== ANGPTL1, Angiopoietin-related protein 1, Homo sapiens ==

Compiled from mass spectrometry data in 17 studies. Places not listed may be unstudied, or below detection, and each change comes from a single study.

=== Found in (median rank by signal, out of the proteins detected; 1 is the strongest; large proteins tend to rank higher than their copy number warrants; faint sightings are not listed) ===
tear fluid — no. 600 of 2400 (5 studies, 320 to 1300)
aortic smooth muscle cells — no. 1100 of 5300 (1 study)
amniotic fluid — no. 630 of 1700 (2 studies, 600 to 660)
aqueous humor — no. 820 of 1500 (2 studies, 710 to 930)
urine — no. 1100 of 2000 (1 study)
cultured adipocytes — no. 3300 of 6000 (1 study)
thoracic aorta — no. 3700 of 6800 (1 study)

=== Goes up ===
IFN-γ (24 h) vs no IFN-γ, both with negative control siRNA, in human NCI-H1944 lung adenocarcinoma cells: 1.7x (n=3)
IFN-γ (48 h) vs no IFN-γ, both with negative control siRNA, in human NCI-H1944 lung adenocarcinoma cells: 2x (n=3)
IFN-γ (24 h) vs no IFN-γ, both with PTP4A1 siRNA, in human NCI-H1944 lung adenocarcinoma cells: 1.4x (n=3)
IFN-γ (48 h) vs no IFN-γ, both with PTP4A1 siRNA, in human NCI-H1944 lung adenocarcinoma cells: 1.5x (n=3)
10 µM TBBPA vs DMSO (8 days), in in vitro differentiated human SGBS adipocytes: 3x (n=4)
10 µM TCBPA vs DMSO (8 days), in in vitro differentiated human SGBS adipocytes: 2.4x (n=4)
reconditioning with whole blood vs decellularized, in tissue-engineered human veins: 3.7x (n=15)

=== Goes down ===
menadione vs untreated, in human DU145 prostate cancer cells: 1.9x (n=4)